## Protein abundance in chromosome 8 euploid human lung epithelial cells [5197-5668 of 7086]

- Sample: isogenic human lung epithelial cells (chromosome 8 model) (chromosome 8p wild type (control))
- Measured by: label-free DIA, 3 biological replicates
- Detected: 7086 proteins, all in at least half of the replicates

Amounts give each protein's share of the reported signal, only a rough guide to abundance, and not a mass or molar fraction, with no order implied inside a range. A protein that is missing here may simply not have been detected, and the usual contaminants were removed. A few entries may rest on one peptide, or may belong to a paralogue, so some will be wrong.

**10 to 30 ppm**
- ABAT – 4-aminobutyrate aminotransferase, mitochondrial
- ABCB10 – ATP-binding cassette sub-family B member 10, mitochondrial
- ABT1 – Activator of basal transcription 1
- ACD – Adrenocortical dysplasia protein homolog
- ADAT2 – tRNA-specific adenosine deaminase 2
- ADGRE5 – Adhesion G protein-coupled receptor E5
- AFAP1L2 – Actin filament-associated protein 1-like 2
- AFF4 – AF4/FMR2 family member 4
- AGAP3 – Arf-GAP with GTPase, ANK repeat and PH domain-containing protein 3
- AGPAT3 – 1-acyl-sn-glycerol-3-phosphate acyltransferase gamma
- AKAP10 – A-kinase anchor protein 10, mitochondrial
- ALDH1A2 – Retinal dehydrogenase 2
- ALKBH7 – Alpha-ketoglutarate-dependent dioxygenase alkB homolog 7, mitochondrial
- AMFR – E3 ubiquitin-protein ligase AMFR
- ANKMY2 – Ankyrin repeat and MYND domain-containing protein 2
- ANKRD13A – Ankyrin repeat domain-containing protein 13A
- ANKRD28 – Serine/threonine-protein phosphatase 6 regulatory ankyrin repeat subunit A
- ANKRD40 – Ankyrin repeat domain-containing protein 40
- ANKRD44 – Serine/threonine-protein phosphatase 6 regulatory ankyrin repeat subunit B
- ANO6 – Anoctamin-6
- AP4E1 – AP-4 complex subunit epsilon-1
- APBB2 – Amyloid beta precursor protein binding family B member 2
- APLP2 – Amyloid beta precursor like protein 2
- ARAP3 – Arf-GAP with Rho-GAP domain, ANK repeat and PH domain-containing protein 3
- ARB2A – Cotranscriptional regulator ARB2A
- ARHGAP35 – Rho GTPase-activating protein 35
- ATF7IP – Activating transcription factor 7-interacting protein 1
- ATRN – Attractin
- ATRX – Transcriptional regulator ATRX
- B3GAT3 – Galactosylgalactosylxylosylprotein 3-beta-glucuronosyltransferase 3
- B3GLCT – Beta-1,3-glucosyltransferase
- BCL2L2 – Bcl-2-like protein 2
- BCL7A – B-cell CLL/lymphoma 7 protein family member A
- BLOC1S3 – Biogenesis of lysosome-related organelles complex 1 subunit 3
- BLOC1S5 – Biogenesis of lysosome-related organelles complex 1 subunit 5
- BMP2K – BMP-2-inducible protein kinase
- BNC1 – Zinc finger protein basonuclin-1
- BOLA1 – BolA-like protein 1
- BORCS5 – BLOC-1-related complex subunit 5
- BORCS6 – BLOC-1-related complex subunit 6
- BRCA1 – Breast cancer type 1 susceptibility protein
- BST2 – Bone marrow stromal antigen 2
- BUD13 – BUD13 homolog
- C12orf54 – Uncharacterized protein C12orf54
- C1D – Nuclear nucleic acid-binding protein C1D
- C1orf52 – UPF0690 protein C1orf52
- C5orf24 – UPF0461 protein C5orf24
- C7orf25 – UPF0415 protein C7orf25
- CACUL1 – CDK2-associated and cullin domain-containing protein 1
- CADPS – Calcium-dependent secretion activator 1
- CALCOCO2 – Calcium-binding and coiled-coil domain-containing protein 2
- CAMSAP2 – Calmodulin-regulated spectrin-associated protein 2
- CAPN15 – Calpain-15
- CARD19 – Caspase recruitment domain-containing protein 19
- CASC3 – Protein CASC3
- CBLL1 – E3 ubiquitin-protein ligase Hakai
- CCDC117 – Coiled-coil domain-containing protein 117
- CCDC51 – Mitochondrial potassium channel
- CCDC85C – Coiled-coil domain-containing protein 85C
- CCDC88A – Girdin
- CCNA2 – Cyclin-A2
- CCNL1 – Cyclin-L1
- CCNL2 – Cyclin-L2
- CDC42SE1 – CDC42 small effector protein 1
- CDCA2 – Cell division cycle-associated protein 2
- CDK2AP1/CDK2AP2 – Cyclin-dependent kinase 2-associated protein 1
- CDS2 – Phosphatidate cytidylyltransferase 2
- CEBPZOS – Protein CEBPZOS
- CENPK – Centromere protein K
- CEP55 – Centrosomal protein of 55 kDa
- CERS5 – Ceramide synthase 5
- CFAP251 – Cilia- and flagella-associated protein 251
- CHML – Rab proteins geranylgeranyltransferase component A 2
- CIB1 – Calcium and integrin-binding protein 1
- CLCN7 – H(+)/Cl(-) exchange transporter 7
- CLDN4 – Claudin-4
- CLIC6/CLIC5 – Chloride intracellular channel protein 6
- CLN6 – Ceroid-lipofuscinosis neuronal protein 6
- CNOT4 – CCR4-NOT transcription complex subunit 4
- CNOT8 – CCR4-NOT transcription complex subunit 8
- COG6 – Conserved oligomeric Golgi complex subunit 6
- COG7 – Conserved oligomeric Golgi complex subunit 7
- COL6A1 – Collagen alpha-1(VI) chain
- COL6A3 – Collagen alpha-3(VI) chain
- COMMD7 – COMM domain-containing protein 7
- COQ3 – Ubiquinone biosynthesis O-methyltransferase, mitochondrial
- COQ5 – 2-methoxy-6-polyprenyl-1,4-benzoquinol methylase, mitochondrial
- COX11 – Cytochrome c oxidase assembly protein COX11, mitochondrial
- CPNE2 – Copine-2
- CRMP1 – Dihydropyrimidinase-related protein 1
- CTDSPL2 – CTD small phosphatase-like protein 2
- CTU1 – Cytoplasmic tRNA 2-thiolation protein 1
- CUEDC2 – CUE domain-containing protein 2
- CUTC – Copper homeostasis protein cutC homolog
- CWC25 – Pre-mRNA-splicing factor CWC25 homolog
- CYHR1
- CYP2R1 – Vitamin D 25-hydroxylase
- CYTH2 – Cytohesin-2
- DAB2IP – Disabled homolog 2-interacting protein
- DAPK3 – Death-associated protein kinase 3
- DEGS1 – Sphingolipid delta(4)-desaturase DES1
- DFFB – DNA fragmentation factor subunit beta
- DGCR8 – Microprocessor complex subunit DGCR8
- DHDDS – Dehydrodolichyl diphosphate synthase complex subunit DHDDS
- DHTKD1 – 2-oxoadipate dehydrogenase complex component E1
- DHX32 – Putative pre-mRNA-splicing factor ATP-dependent RNA helicase DHX32
- DHX34 – Probable ATP-dependent RNA helicase DHX34
- DHX35 – Probable ATP-dependent RNA helicase DHX35
- DIAPH3 – Protein diaphanous homolog 3
- DIS3L – DIS3-like exonuclease 1
- DMAC2 – Distal membrane-arm assembly complex protein 2
- DMAC2L – ATP synthase subunit s, mitochondrial
- DNAJC21 – DnaJ homolog subfamily C member 21
- DPYD – Dihydropyrimidine dehydrogenase [NADP(+)]
- DYRK1A – Dual specificity tyrosine-phosphorylation-regulated kinase 1A
- EAF1 – ELL-associated factor 1
- EDEM3 – ER degradation-enhancing alpha-mannosidase-like protein 3
- EDRF1 – Erythroid differentiation-related factor 1
- EEF1AKMT2 – EEF1A lysine methyltransferase 2
- EFR3A – Protein EFR3 homolog A
- EGLN1 – Egl nine homolog 1
- EIF4ENIF1 – Eukaryotic translation initiation factor 4E transporter
- ELF1 – ETS-related transcription factor Elf-1
- ELOA3D
- ELOVL1 – Very long chain fatty acid elongase 1
- ELP5 – Elongator complex protein 5
- EMC9 – ER membrane protein complex subunit 9
- ENG – Endoglin
- ENPP7/ENPP4 – Ectonucleotide pyrophosphatase/phosphodiesterase family member 7
- EP400 – E1A-binding protein p400
- EPB41L5 – Band 4.1-like protein 5
- EPN2 – Epsin-2
- EPS8L1 – Epidermal growth factor receptor kinase substrate 8-like protein 1
- ERCC4 – DNA repair endonuclease XPF
- ERCC5 – DNA excision repair protein ERCC-5
- ERF – ETS domain-containing transcription factor ERF
- EXD2 – Exonuclease 3'-5' domain-containing protein 2
- EYA3 – Protein phosphatase EYA3
- EZH2 – Histone-lysine N-methyltransferase EZH2
- FAM168A – Protein FAM168A
- FAM177A1 – Protein FAM177A1
- FAM32A – Protein FAM32A
- FANCG – Fanconi anemia group G protein
- FAS – Tumor necrosis factor receptor superfamily member 6
- FBN2 – Fibrillin-2
- FBXL6 – F-box/LRR-repeat protein 6
- FBXO3 – F-box only protein 3
- FBXO6 – F-box only protein 6
- FBXW11 – F-box/WD repeat-containing protein 11
- FCHO2 – F-BAR domain only protein 2
- FDX2 – Ferredoxin-2, mitochondrial
- FEM1C/FEM1A – Protein fem-1 homolog C
- FHIP2A – FHF complex subunit HOOK interacting protein 2A
- FIBP – Acidic fibroblast growth factor intracellular-binding protein
- FLRT3 – Leucine-rich repeat transmembrane protein FLRT3
- FLVCR1 – Choline/ethanolamine transporter FLVCR1
- FN3K – Fructosamine-3-kinase
- FOXO4 – Forkhead box protein O4
- FSTL3 – Follistatin-related protein 3
- GCC2 – GRIP and coiled-coil domain-containing protein 2
- GGA2 – ADP-ribosylation factor-binding protein GGA2
- GGCX – Vitamin K-dependent gamma-carboxylase
- GINS2 – DNA replication complex GINS protein PSF2
- GJA1 – Gap junction alpha-1 protein
- GJB3 – Gap junction beta-3 protein
- GLIPR2 – Golgi-associated plant pathogenesis-related protein 1
- GLMP – Glycosylated lysosomal membrane protein
- GMEB2 – Glucocorticoid modulatory element-binding protein 2
- GTF2H5 – General transcription factor IIH subunit 5
- GTPBP3 – 5-taurinomethyluridine-[tRNA] synthase subunit GTPB3, mitochondrial
- GTSE1 – G2 and S phase-expressed protein 1
- HACD4 – Very-long-chain (3R)-3-hydroxyacyl-CoA dehydratase 4
- HACL1 – 2-hydroxyacyl-CoA lyase 1
- HAUS1 – HAUS augmin-like complex subunit 1
- HELZ – Probable helicase with zinc finger domain
- HERC1 – Probable E3 ubiquitin-protein ligase HERC1
- HOMER2 – Homer protein homolog 2
- HSCB – Iron-sulfur cluster co-chaperone protein HscB
- HUS1 – Checkpoint protein HUS1
- HYCC1 – Hyccin
- ID1 – DNA-binding protein inhibitor ID-1
- IFI30 – Gamma-interferon-inducible lysosomal thiol reductase
- IFT22 – Intraflagellar transport protein 22 homolog
- IKBKB – Inhibitor of nuclear factor kappa-B kinase subunit beta
- INO80C – INO80 complex subunit C
- INPP5K – Inositol polyphosphate 5-phosphatase K
- INPPL1 – Phosphatidylinositol 3,4,5-trisphosphate 5-phosphatase 2
- INTS2 – Integrator complex subunit 2
- INTS8 – Integrator complex subunit 8
- IQGAP3 – Ras GTPase-activating-like protein IQGAP3
- IRF9 – Interferon regulatory factor 9
- ISCA1 – Iron-sulfur cluster assembly 1 homolog, mitochondrial
- ISYNA1 – Inositol-3-phosphate synthase 1
- JADE2 – E3 ubiquitin-protein ligase Jade-2
- KATNB1 – Katanin p80 WD40 repeat-containing subunit B1
- KCTD9 – BTB/POZ domain-containing protein KCTD9
- KDM5C – Lysine-specific demethylase 5C
- KIAA0319L – Dyslexia-associated protein KIAA0319-like protein
- KIAA0930 – Uncharacterized protein KIAA0930
- KIAA1191 – Putative monooxygenase p33MONOX
- KIAA2013 – Uncharacterized protein KIAA2013
- KIF13A – Kinesin-like protein KIF13A
- KIN – DNA/RNA-binding protein KIN17
- KIRREL1 – Kin of IRRE-like protein 1
- KPTN – KICSTOR complex protein kaptin
- KYAT1 – Kynurenine--oxoglutarate transaminase 1
- LBH – Protein LBH
- LIMK2 – LIM domain kinase 2
- LPGAT1 – Acyl-CoA:lysophosphatidylglycerol acyltransferase 1
- LRRC1 – Leucine-rich repeat-containing protein 1
- LRRC42 – Leucine-rich repeat-containing protein 42
- LTBR – Tumor necrosis factor receptor superfamily member 3
- MACO1 – Macoilin
- MAN1A2 – Mannosyl-oligosaccharide 1,2-alpha-mannosidase IB
- MAN2B2 – Epididymis-specific alpha-mannosidase
- MAST4 – Microtubule-associated serine/threonine-protein kinase 4
- MCEE – Methylmalonyl-CoA epimerase, mitochondrial
- MCRS1 – Microspherule protein 1
- MED16 – Mediator of RNA polymerase II transcription subunit 16
- MED19 – Mediator of RNA polymerase II transcription subunit 19
- METTL14 – N(6)-adenosine-methyltransferase non-catalytic subunit METTL14
- METTL26 – Methyltransferase-like 26
- MFSD1 – Lysosomal dipeptide transporter MFSD1
- MFSD5 – Molybdate-anion transporter
- MICA – MHC class I polypeptide-related sequence A
- MICAL1 – [F-actin]-monooxygenase MICAL1
- MICU2 – Calcium uptake protein 2, mitochondrial
- MKLN1 – Muskelin
- MLLT1 – Protein ENL
- MOB3A – MOB kinase activator 3A
- MPLKIP – M-phase-specific PLK1-interacting protein
- MPP1 – 55 kDa erythrocyte membrane protein
- MRM2 – rRNA methyltransferase 2, mitochondrial
- MRS2 – Magnesium transporter MRS2 homolog, mitochondrial
- MRTFA – Myocardin-related transcription factor A
- MSRB3 – Methionine-R-sulfoxide reductase B3
- MTPAP – Poly(A) RNA polymerase, mitochondrial
- MUC1 – Mucin-1
- MUL1 – Mitochondrial ubiquitin ligase activator of NFKB 1
- MYEF2 – Myelin expression factor 2
- NAA16 – N-alpha-acetyltransferase 16, NatA auxiliary subunit
- NAB1 – NGFI-A-binding protein 1
- NAB2 – NGFI-A-binding protein 2
- NADK – NAD kinase
- NAF1 – H/ACA ribonucleoprotein complex non-core subunit NAF1
- NARF – Nuclear prelamin A recognition factor
- NAXD – ATP-dependent (S)-NAD(P)H-hydrate dehydratase
- NCK2 – Cytoplasmic protein NCK2
- NCS1 – Neuronal calcium sensor 1
- NDE1 – Nuclear distribution protein nudE homolog 1
- NF1 – Neurofibromin
- NFIA – Nuclear factor 1 A-type
- NFIB – Nuclear factor 1 B-type
- NFYB – Nuclear transcription factor Y subunit beta
- NGFR – Tumor necrosis factor receptor superfamily member 16
- NLRP1 – NACHT, LRR and PYD domains-containing protein 1
- NME6 – Nucleoside diphosphate kinase 6
- NOL12 – Nucleolar protein 12
- NPRL3 – GATOR1 complex protein NPRL3
- NSD3 – Histone-lysine N-methyltransferase NSD3
- NSMCE1 – Non-structural maintenance of chromosomes element 1 homolog
- NSMCE4A – Non-structural maintenance of chromosomes element 4 homolog A
- NUDT15 – Nucleotide triphosphate diphosphatase NUDT15
- NUFIP1 – FMR1-interacting protein NUFIP1
- NUMBL – Numb-like protein
- NUP42 – Nucleoporin NUP42
- OBI1 – ORC ubiquitin ligase 1
- ODC1 – Ornithine decarboxylase
- OFD1 – Centriole and centriolar satellite protein OFD1
- ORC6 – Origin recognition complex subunit 6
- OXNAD1 – Oxidoreductase NAD-binding domain-containing protein 1
- OXSM – 3-oxoacyl-[acyl-carrier-protein] synthase, mitochondrial
- PAPOLG – Poly(A) polymerase gamma
- PAPSS2 – Bifunctional 3'-phosphoadenosine 5'-phosphosulfate synthase 2
- PARD3 – Partitioning defective 3 homolog
- PARP10 – Protein mono-ADP-ribosyltransferase PARP10
- PARP2 – Poly [ADP-ribose] polymerase 2
- PCF11 – Pre-mRNA cleavage complex 2 protein Pcf11
- PDE4DIP – Myomegalin
- PERP – p53 apoptosis effector related to PMP-22
- PEX16 – Peroxisomal membrane protein PEX16
- PHF3 – PHD finger protein 3
- PHKA2 – Phosphorylase b kinase regulatory subunit alpha, liver isoform
- PHLDB1 – Pleckstrin homology-like domain family B member 1
- PI4KB – Phosphatidylinositol 4-kinase beta
- PIGBOS1 – Protein PIGBOS1
- PIGO – GPI ethanolamine phosphate transferase 3, catalytic subunit
- PIP4K2A – Phosphatidylinositol 5-phosphate 4-kinase type-2 alpha
- PISD – Phosphatidylserine decarboxylase proenzyme, mitochondrial
- PITPNM1 – Membrane-associated phosphatidylinositol transfer protein 1
- PJA2 – E3 ubiquitin-protein ligase Praja-2
- PKMYT1 – Membrane-associated tyrosine- and threonine-specific cdc2-inhibitory kinase
- PLA2G15 – Lysosomal phospholipase A and acyltransferase
- PLCD3 – 1-phosphatidylinositol 4,5-bisphosphate phosphodiesterase delta-3
- PLEKHA2 – Pleckstrin homology domain-containing family A member 2
- PLEKHF2 – Pleckstrin homology domain-containing family F member 2
- PLXNA2 – Plexin-A2
- PMS2 – Mismatch repair endonuclease PMS2
- PNPLA8 – Calcium-independent phospholipase A2-gamma
- POLE – DNA polymerase epsilon catalytic subunit A
- POLG2 – DNA polymerase subunit gamma-2
- POLR3G – DNA-directed RNA polymerase III subunit RPC7
- POP5 – Ribonuclease P/MRP protein subunit POP5
- PPP2R2D – Serine/threonine-protein phosphatase 2A 55 kDa regulatory subunit B delta isoform
- PPP2R5A – Serine/threonine-protein phosphatase 2A 56 kDa regulatory subunit alpha isoform
- PPP2R5B – Serine/threonine-protein phosphatase 2A 56 kDa regulatory subunit beta isoform
- PRKAB2 – 5'-AMP-activated protein kinase subunit beta-2
- PRKACB – cAMP-dependent protein kinase catalytic subunit beta
- PRKAR1B – cAMP-dependent protein kinase type I-beta regulatory subunit
- PRMT7 – Protein arginine N-methyltransferase 7
- PSRC1 – Proline/serine-rich coiled-coil protein 1
- PTCD2 – Pentatricopeptide repeat-containing protein 2, mitochondrial
- PTEN – Phosphatidylinositol 3,4,5-trisphosphate 3-phosphatase and dual-specificity protein phosphatase PTEN
- PTPRN – Receptor-type tyrosine-protein phosphatase-like N
- PXDN – Peroxidasin homolog
- PXMP4 – Peroxisomal membrane protein 4
- QPCTL – Glutaminyl-peptide cyclotransferase-like protein
- RAB29 – Ras-related protein Rab-7L1
- RAB5A – Ras-related protein Rab-5A
- RAB5IF – GEL complex subunit OPTI
- RALBP1 – RalA-binding protein 1
- RANBP10 – Ran-binding protein 10
- RAP1GAP2 – Rap1 GTPase-activating protein 2
- RAPGEF6 – Rap guanine nucleotide exchange factor 6
- RBBP6 – E3 ubiquitin-protein ligase RBBP6
- RBIS – Ribosomal biogenesis factor
- RBMX2 – RNA-binding motif protein, X-linked 2
- RGP1 – RAB6A-GEF complex partner protein 2
- RHOB – Rho-related GTP-binding protein RhoB
- RICTOR – Rapamycin-insensitive companion of mTOR
- RMI2 – RecQ-mediated genome instability protein 2
- RMND5A – E3 ubiquitin-protein transferase RMND5A
- RND3 – Rho-related GTP-binding protein RhoE
- RNF167 – E3 ubiquitin-protein ligase RNF167
- RNF31 – E3 ubiquitin-protein ligase RNF31
- RP2 – Protein XRP2
- RP9 – Retinitis pigmentosa 9 protein
- RPP14 – Ribonuclease P protein subunit p14
- RXRB – Retinoic acid receptor RXR-beta
- SAA1 – Serum amyloid A-1 protein
- SAC3D1 – SAC3 domain-containing protein 1
- SAMD1 – Sterile alpha motif domain-containing protein 1
- SAP130 – Histone deacetylase complex subunit SAP130
- SCG5 – Neuroendocrine protein 7B2
- SDF2 – Stromal cell-derived factor 2
- SDR39U1 – Epimerase family protein SDR39U1
- SELENBP1 – Methanethiol oxidase
- SELENOM – Selenoprotein M
- SEPTIN6 – Septin-6
- SERINC1 – Serine incorporator 1
- SGF29 – SAGA-associated factor 29
- SGTB – Small glutamine-rich tetratricopeptide repeat-containing protein beta
- SHARPIN – Sharpin
- SHKBP1 – SH3KBP1-binding protein 1
- SHROOM2 – Protein Shroom2
- SIPA1L3 – Signal-induced proliferation-associated 1-like protein 3
- SIRT3 – NAD-dependent protein deacetylase sirtuin-3, mitochondrial
- SKA1 – SKA complex subunit 1
- SLC19A1 – Reduced folate transporter
- SLC1A3 – Excitatory amino acid transporter 1
- SLC20A2 – Sodium-dependent phosphate transporter 2
- SLC25A15 – Mitochondrial ornithine transporter 1
- SLC25A46 – Mitochondrial outer membrane protein SLC25A46
- SLC2A9 – Solute carrier family 2, facilitated glucose transporter member 9
- SLC35B3 – Adenosine 3'-phospho 5'-phosphosulfate transporter 2
- SLC44A1 – Choline transporter-like protein 1
- SLC6A15 – Sodium-dependent neutral amino acid transporter B(0)AT2
- SMC6 – Structural maintenance of chromosomes protein 6
- SMG7 – Nonsense-mediated mRNA decay factor SMG7
- SMIM7 – Small integral membrane protein 7
- SMPD2 – Sphingomyelin phosphodiesterase 2
- SMYD2 – N-lysine methyltransferase SMYD2
- SPC25 – Kinetochore protein Spc25
- SPIRE1 – Protein spire homolog 1
- SPOCK3 – Testican-3
- SRGAP2 – SLIT-ROBO Rho GTPase-activating protein 2
- SS18 – Protein SSXT
- STAT5B – Signal transducer and activator of transcription 5B
- STBD1 – Starch-binding domain-containing protein 1
- STK25 – Serine/threonine-protein kinase 25
- STX18 – Syntaxin-18
- STX2 – Syntaxin-2
- STXBP4 – Syntaxin-binding protein 4
- SULT1E1 – Sulfotransferase 1E1
- SUPT7L – STAGA complex 65 subunit gamma
- SYN1 – Synapsin-1
- TAF6 – Transcription initiation factor TFIID subunit 6
- TAF6L – TAF6-like RNA polymerase II p300/CBP-associated factor-associated factor 65 kDa subunit 6L
- TBC1D10A – TBC1 domain family member 10A
- TBC1D5 – TBC1 domain family member 5
- TBP – TATA-box-binding protein
- TCEAL3 – Transcription elongation factor A protein-like 3
- TCF20 – Transcription factor 20
- TCF25 – Ribosome quality control complex subunit TCF25
- TCP11L1 – T-complex protein 11-like protein 1
- TDRD3 – Tudor domain-containing protein 3
- TERF2IP – Telomeric repeat-binding factor 2-interacting protein 1
- TFAP2A – Transcription factor AP-2-alpha
- TFDP1 – Transcription factor Dp-1
- TIMM21 – Mitochondrial import inner membrane translocase subunit Tim21
- TLK1 – Serine/threonine-protein kinase tousled-like 1
- TM7SF3 – Transmembrane 7 superfamily member 3
- TMEM126B – Complex I assembly factor TMEM126B, mitochondrial
- TMEM237 – Transmembrane protein 237
- TMEM245 – Transmembrane protein 245
- TMEM35B – Transmembrane protein 35B
- TMEM50B – Transmembrane protein 50B
- TMLHE – Trimethyllysine dioxygenase, mitochondrial
- TNFAIP1 – BTB/POZ domain-containing adapter for CUL3-mediated RhoA degradation protein 2
- TOP3B – DNA topoisomerase 3-beta-1
- TOR3A – Torsin-3A
- TPRG1L – Tumor protein p63-regulated gene 1-like protein
- TRAF6 – TNF receptor-associated factor 6
- TRAPPC12 – Trafficking protein particle complex subunit 12
- TRAPPC13 – Trafficking protein particle complex subunit 13
- TRAPPC2/TRAPPC2B – Trafficking protein particle complex subunit 2
- TRIM22 – E3 ubiquitin-protein ligase TRIM22
- TRIM47 – E3 ubiquitin-protein ligase TRIM47
- TRIO – Triple functional domain protein
- TRMT61B – tRNA (adenine(58)-N(1))-methyltransferase, mitochondrial
- TRUB2 – Pseudouridylate synthase TRUB2, mitochondrial
- TSC22D4 – TSC22 domain family protein 4
- TSPAN14 – Tetraspanin-14
- TSPAN4 – Tetraspanin-4
- TWSG1 – Twisted gastrulation protein homolog 1
- TXNDC15 – Thioredoxin domain-containing protein 15
- TXNL4A – Thioredoxin-like protein 4A
- TXNL4B – Thioredoxin-like protein 4B
- UBAC2 – Ubiquitin-associated domain-containing protein 2
- UBE2J1 – Ubiquitin-conjugating enzyme E2 J1
- UBE2J2 – Ubiquitin-conjugating enzyme E2 J2
- UBP1 – Upstream-binding protein 1
- UBR1 – E3 ubiquitin-protein ligase UBR1
- UBR2 – E3 ubiquitin-protein ligase UBR2
- UBXN6 – UBX domain-containing protein 6
- UCK1 – Uridine-cytidine kinase 1
- UIMC1 – BRCA1-A complex subunit RAP80
- UPRT – Uracil phosphoribosyltransferase homolog
- USP13 – Ubiquitin carboxyl-terminal hydrolase 13
- USP16 – Ubiquitin carboxyl-terminal hydrolase 16
- USP3 – Ubiquitin carboxyl-terminal hydrolase 3
- USP36 – Ubiquitin carboxyl-terminal hydrolase 36
- USP48 – Ubiquitin carboxyl-terminal hydrolase 48
- UTP23 – rRNA-processing protein UTP23 homolog
- UXT – Protein UXT
- VANGL1 – Vang-like protein 1
- VCAN – Versican core protein
- VPS13C – Intermembrane lipid transfer protein VPS13C
- VPS52 – Vacuolar protein sorting-associated protein 52 homolog
- WASH6P – WAS protein family homolog 6
- WDR45 – WD repeat domain phosphoinositide-interacting protein 4
- WDR89 – WD repeat-containing protein 89
- WDR91 – WD repeat-containing protein 91
- WIZ – Protein Wiz
- WRAP53 – Telomerase Cajal body protein 1
- WRN – Bifunctional 3'-5' exonuclease/ATP-dependent helicase WRN
- YBEY – Endoribonuclease YbeY
- YEATS4 – YEATS domain-containing protein 4
- YIPF2 – Protein YIPF2
- ZBTB11 – Zinc finger and BTB domain-containing protein 11
- ZBTB7B – Zinc finger and BTB domain-containing protein 7B
- ZC3H8 – Zinc finger CCCH domain-containing protein 8
- ZCCHC10 – Zinc finger CCHC domain-containing protein 10
- ZDHHC12 – Palmitoyltransferase ZDHHC12
- ZFYVE21 – Zinc finger FYVE domain-containing protein 21
- ZFYVE26 – Zinc finger FYVE domain-containing protein 26
- ZNF140 – Zinc finger protein 140
- ZNF24 – Zinc finger protein 24
- ZNF385A – Zinc finger protein 385A
- ZNF687 – Zinc finger protein 687
- ZNF883 – Zinc finger protein 883
- ZNRF2 – E3 ubiquitin-protein ligase ZNRF2